**vps-41, Vacuolar protein sorting-associated protein 41 homolog, Caenorhabditis elegans [Q19954]**

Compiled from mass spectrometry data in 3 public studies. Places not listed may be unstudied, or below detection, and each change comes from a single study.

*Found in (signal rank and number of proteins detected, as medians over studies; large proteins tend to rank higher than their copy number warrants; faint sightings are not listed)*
whole animal [rank 2000 of 6000 (1 study)]

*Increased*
added Sip1 vs no added chaperone [soluble fraction of lysate from non-synchronized hsp-17 deletion Caenorhabditis elegans heated at 37 °C]: 1.5x (n=4)

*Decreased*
day 6 vs day 0, wild type [insoluble protein aggregates from Caenorhabditis elegans]: 2.1x (n=3)

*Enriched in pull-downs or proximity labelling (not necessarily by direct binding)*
UFD-3 TurboID pull-down vs no TurboID control [streptavidin pull-downs from Caenorhabditis elegans worms]: quantified only in UFD-3 TurboID (n=3)